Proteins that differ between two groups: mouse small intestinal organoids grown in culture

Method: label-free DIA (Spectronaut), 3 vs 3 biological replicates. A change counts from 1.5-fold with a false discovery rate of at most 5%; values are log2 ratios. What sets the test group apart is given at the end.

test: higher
* Rpia, Ribose-5-phosphate isomerase [+3.1, 3/3 agree]
* Serpinh1, Serpin H1 [+3.1, 3/3 agree]
* Reg3b, Regenerating islet-derived protein 3-beta [+2.9, 3/3 agree]
* Rnmt, mRNA cap guanine-N(7) methyltransferase [+2.0, 3/3 agree]
* Slc15a1, Solute carrier family 15 member 1 [+1.9, 3/3 agree]
* Ang4, Angiogenin-4 [+1.9, 3/3 agree]
* Btnl2, Butyrophilin-like protein 2 [+1.8, 3/3 agree]
* Zg16, Zymogen granule membrane protein 16 [+1.8, 3/3 agree]
* Cyp3a13, Cytochrome P450 3A13 [+1.8, 3/3 agree]
* Cyp2c29, Cytochrome P450 2C29 [+1.7, 3/3 agree]
* Ccl6, C-C motif chemokine 6 [+1.6, 3/3 agree]
* Eif4enif1, Eukaryotic translation initiation factor 4E transporter [+1.6, 3/3 agree]
* Hmgcs2, Hydroxymethylglutaryl-CoA synthase, mitochondrial [+1.6, 3/3 agree]
* Gda, Guanine deaminase [+1.6, 3/3 agree]
* Il1rn, Interleukin-1 receptor antagonist protein [+1.6, 3/3 agree]
* Gstp2, Glutathione S-transferase P 2 [+1.6, 3/3 agree]
* Abcd1, ATP-binding cassette sub-family D member 1 [+1.5, 3/3 agree]
* Cyp2b19, Cytochrome P450 2B19 [+1.5, 3/3 agree]
* Cyp2b10, Cytochrome P450 2B10 [+1.4, 3/3 agree]
* Muc2, Mucin-2 [+1.3, 3/3 agree]
* Gpt, Alanine aminotransferase 1 [+1.3, 3/3 agree]
* Mptx1, Mucosal pentraxin [+1.3, 3/3 agree]
* Cbr3, Carbonyl reductase [NADPH] 3 [+1.2, 3/3 agree]
* Anxa1, Annexin A1 [+1.2, 3/3 agree]
* Tm4sf4, Transmembrane 4 L6 family member 4 [+1.2, 3/3 agree]
* Ugt1a9, UDP-glucuronosyltransferase 1A9 [+1.2, 3/3 agree]
* Gstm1, Glutathione S-transferase Mu 1 [+1.2, 3/3 agree]
* Gsdmd, Gasdermin-D [+1.2, 3/3 agree]
* Ifit1, Antiviral innate immune response effector IFIT1 [+1.2, 3/3 agree]
* Scin, Scinderin [+1.1, 3/3 agree]
* Gk, Glycerol kinase [+1.1, 3/3 agree]
* Fmo5, Flavin-containing monooxygenase 5 [+1.1, 3/3 agree]
* Slc26a6, Solute carrier family 26 member 6 [+1.1, 3/3 agree]
* S100a6, Protein S100-A6 [+1.1, 3/3 agree]
* Mmp7, Matrilysin [+1.1, 3/3 agree]
* Dhrs1, Dehydrogenase/reductase SDR family member 1 [+1.1, 3/3 agree]
* Serpinb5, Serpin B5 [+1.1, 3/3 agree]
* Gstm3, Glutathione S-transferase Mu 3 [+1.0, 3/3 agree]
* Enpep, Glutamyl aminopeptidase [+1.0, 3/3 agree]
* Aldh1a1, Aldehyde dehydrogenase 1A1 [+1.0, 3/3 agree]
* Tm6sf2, Transmembrane 6 superfamily member 2 [+1.0, 3/3 agree]
* Cyp2c70, Cytochrome P450 2C70 [+0.9, 3/3 agree]
* Ace2, Angiotensin-converting enzyme 2 [+0.9, 3/3 agree]
* Anxa10, Annexin A10 [+0.9, 3/3 agree]
* Chmp1a, Charged multivesicular body protein 1a [+0.9, 3/3 agree]
* Prdm16, Histone-lysine N-methyltransferase PRDM16 [+0.9, 3/3 agree]
* Fabp2, Fatty acid-binding protein, intestinal [+0.9, 3/3 agree]
* Ces1, Liver carboxylesterase 1 [+0.9, 3/3 agree]
* Mettl8, tRNA N(3)-cytidine methyltransferase METTL8, mitochondrial [+0.9, 3/3 agree]
* Sult1d1, Sulfotransferase 1 family member D1 [+0.9, 3/3 agree]
* Tmem106a, Transmembrane protein 106A [+0.9, 3/3 agree]
* Ephx2, Bifunctional epoxide hydrolase 2 [+0.8, 3/3 agree]
* Cyp4f14, Leukotriene-B4 omega-hydroxylase 3 [+0.8, 3/3 agree]
* Gstm6, Glutathione S-transferase Mu 6 [+0.8, 3/3 agree]
* Gclc, Glutamate--cysteine ligase catalytic subunit [+0.8, 3/3 agree]
* Nqo1, NAD(P)H dehydrogenase [quinone] 1 [+0.8, 3/3 agree]
* Gsta4, Glutathione S-transferase A4 [+0.8, 3/3 agree]
* Lpgat1, Acyl-CoA:lysophosphatidylglycerol acyltransferase 1 [+0.8, 3/3 agree]
* Entpd5, Ectonucleoside triphosphate diphosphohydrolase 5 [+0.8, 3/3 agree]
* Selenoi, Ethanolaminephosphotransferase 1 [+0.8, 3/3 agree]
* Lyz1, Lysozyme C-1 [+0.7, 3/3 agree]
* Acsl5, Long-chain-fatty-acid--CoA ligase 5 [+0.7, 3/3 agree]
* Ddc, Aromatic-L-amino-acid decarboxylase [+0.7, 3/3 agree]
* Slc25a45, Solute carrier family 25 member 45 [+0.7, 3/3 agree]
* Clic5, Chloride intracellular channel protein 5 [+0.7, 3/3 agree]
* St3gal4, CMP-N-acetylneuraminate-beta-galactosamide-alpha-2,3-sialyltransferase 4 [+0.7, 3/3 agree]
* Cndp2, Cytosolic non-specific dipeptidase [+0.7, 3/3 agree]
* Ugp2, UTP--glucose-1-phosphate uridylyltransferase [+0.7, 3/3 agree]
* Cyp2d26, Cytochrome P450 2D26 [+0.6, 3/3 agree]
* Mttp, Microsomal triglyceride transfer protein large subunit [+0.6, 3/3 agree]
* C1galt1, Glycoprotein-N-acetylgalactosamine 3-beta-galactosyltransferase 1 [+0.6, 3/3 agree]

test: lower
* Ak4, Adenylate kinase 4, mitochondrial [-3.4, 2/2 agree]
* Slc16a3, Monocarboxylate transporter 4 [-2.9, 2/2 agree]
* Rai14, Ankycorbin [-2.2, 2/2 agree]
* Rpl39, Large ribosomal subunit protein eL39 [-1.2, 3/3 agree]
* Cpq, Carboxypeptidase Q [-1.2, 3/3 agree]
* Mif, Macrophage migration inhibitory factor [-1.2, 3/3 agree]
* Sult1c2, Sulfotransferase 1C2 [-1.2, 3/3 agree]
* Gcc2, GRIP and coiled-coil domain-containing protein 2 [-1.1, 3/3 agree]
* Pgk1, Phosphoglycerate kinase 1 [-1.0, 3/3 agree]
* Tpi1, Triosephosphate isomerase [-0.9, 3/3 agree]
* H1-3, Histone H1.3 [-0.9, 3/3 agree]
* Rpl18, Large ribosomal subunit protein eL18 [-0.7, 3/3 agree]

The comparison: hymeglusin vs untreated control. Mouse small intestinal organoids were treated with hymeglusin and compared with untreated organoids. Hymeglusin inhibits HMG-CoA synthase; Hmgcs2, the mitochondrial isoform, limits the rate of ketone body synthesis. Ketone bodies such as beta-hydroxybutyrate have been linked to how intestinal stem cells choose between absorptive and secretory fates.

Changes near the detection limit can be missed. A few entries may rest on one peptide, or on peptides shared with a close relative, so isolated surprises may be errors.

Secreted products of Paneth and goblet cells (Reg3b, angiogenin-4, Zg16, mucin-2, mucosal pentraxin) and several drug-metabolising cytochromes P450 and transferases are higher after inhibition. This fits a shift in the mix of differentiated cells. Proteins tied to hypoxia and glycolysis, such as adenylate kinase 4, the lactate exporter MCT4 (Slc16a3), Pgk1 and Tpi1, are lower, and Hmgcs2 protein itself increases even though its activity is blocked.